Tmem68 DGAT1/2-independent enzyme synthesizing storage lipids, Mus musculus

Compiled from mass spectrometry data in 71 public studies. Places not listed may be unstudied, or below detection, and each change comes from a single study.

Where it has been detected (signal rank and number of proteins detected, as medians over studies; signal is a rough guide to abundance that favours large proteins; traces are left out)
- mammary xenograft tumor (Homo sapiens with Mus musculus) | rank 1600 of 8100 (1 study)
- MIN6 cells | rank 1800 of 8300 (1 study)
- hippocampal neurons | rank 2000 of 8000 (1 study)
- cortex | rank 2700 of 6700 (1 study)
- hepatoma cells | rank 3900 of 8600 (1 study)
- cerebral cortex | rank 3800 of 6900 (2 studies, 3700 to 3900)
- liver-recruited macrophages | rank 3100 of 4600 (1 study)
- brain | rank 3700 of 6700 (9 studies, middle half 3600 to 4800)
- hippocampus | rank 3900 of 7300 (6 studies, 2900 to 5000)
- cytotoxic T cells | rank 3800 of 6800 (2 studies, 3600 to 4000)
- forebrain excitatory neurons | rank 3200 of 4700 (1 study)
- microglia | rank 4000 of 7200 (4 studies, 2000 to 4700)
- primary neurons | rank 4500 of 9200 (1 study)
- pancreatic islets | rank 4400 of 8500 (2 studies, 4000 to 4900)
- spinal cord stem cell cultures | rank 4300 of 7700 (1 study)
- nucleus accumbens | rank 3600 of 5400 (1 study)
- IMG microglial cells | rank 4600 of 8100 (1 study)
- jejunum | rank 4400 of 7600 (2 studies, 3500 to 5400)
- peritoneal macrophages | rank 4200 of 6800 (1 study)
- bone marrow-derived macrophages | rank 4600 of 8000 (2 studies, 4000 to 5300)
- small intestine | rank 4400 of 6900 (1 study)
- prefrontal cortex | rank 4200 of 6200 (1 study)
- lung fibroblasts | rank 4500 of 7100 (1 study)
- colon epithelium (Mus musculus with Citrobacter rodentium) | rank 4300 of 6300 (1 study)
- B16-F10 cells | rank 4700 of 7400 (1 study)
- splenic red pulp macrophages | rank 4400 of 6400 (1 study)
- hypothalamus | rank 4400 of 6300 (1 study)
- cortical neurons | rank 4700 of 7300 (2 studies, 4200 to 5300)
- liver | rank 4600 of 6800 (3 studies, 100 to 7200)
- pancreas | rank 4900 of 7900 (1 study)
- spinal cord macrophages | rank 5100 of 8400 (1 study)
- striatum | rank 5200 of 8300 (2 studies, 5100 to 5200)
- cultured microglia | rank 4800 of 7000 (1 study)
- BV-2 cells | rank 5100 of 8100 (1 study)
- brain endothelial cells | rank 4900 of 7200 (1 study)
- Neuro-2a cells | rank 4900 of 7200 (2 studies, 4800 to 4900)
- retina | rank 5000 of 7300 (1 study)
- embryonic fibroblasts | rank 5400 of 8300 (2 studies, 5400 to 5500)
- Hepa 1-6 cells | rank 5400 of 7800 (1 study)
- glomeruli | rank 6400 of 9700 (1 study)
- kidney | rank 6800 of 11000 (1 study)

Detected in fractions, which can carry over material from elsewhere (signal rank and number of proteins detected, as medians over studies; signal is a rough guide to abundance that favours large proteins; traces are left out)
- brain, extracellular vesicles | rank 270 of 3700 (1 study)
- hippocampus, synaptosomes | rank 2400 of 8100 (1 study)
- cerebral cortex, synaptosomes | rank 2400 of 8100 (1 study)

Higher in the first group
- splenic B cells from Cd23-cre mice activated for 24 h on CD40L-expressing feeder cells with IL-4; Eif4a1 knockout vs wild type: 2.8x (n=3)
- mouse Ba/F3 cells expressing FLT3-ITD with the insertion in the juxtamembrane domain; quizartinib (24 h) vs untreated: 1.6x (n=4)
- membrane fraction of bone marrow cells from INR leukemic mice co-cultured with bone marrow endothelial cells; Compound 27 Elovl1 inhibitor (7 days) vs vehicle: 1.5x (n=3)
- primary CD4+ T cells from mice transduced with an empty vector; CD3/CD28 activation for 48 h vs non-stimulated, empty vector: 1.5x (n=4)
- mouse EPP2 pancreatic cancer cells with doxycycline-induced Cas9; Elp3 knockout vs control, both DMSO: 1.6x (n=5)
- mouse EPP2 pancreatic cancer cells with doxycycline-induced Cas9; Elp3 knockout vs control, both with 50 nM rapamycin: 1.5x (n=5)
- kidney of C57BL/6J mice; 4 weeks vs 1 week of age: 2.8x (n=10)
- livers of adult female mice after 24 h fasting; hepatocyte Tsc1 knockout with RagA GTP vs wild type: 1.4x (n=4)
- cytoplasmic fraction of livers from 3-month-old C57BL/6 mice; hepatocyte-specific Atg7 knockout vs control: 3.5x
- MutuDC dendritic cell line from mouse; CpG vs mock: 1.8x (n=3)

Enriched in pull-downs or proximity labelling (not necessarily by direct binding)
- biotin-phenol proximity-labeled streptavidin pull-downs from AAV-infected primary mouse cortical neurons; APEX2-CDK3 proximity labeling vs control AAV: quantified only in APEX2-CDK3 (n=3)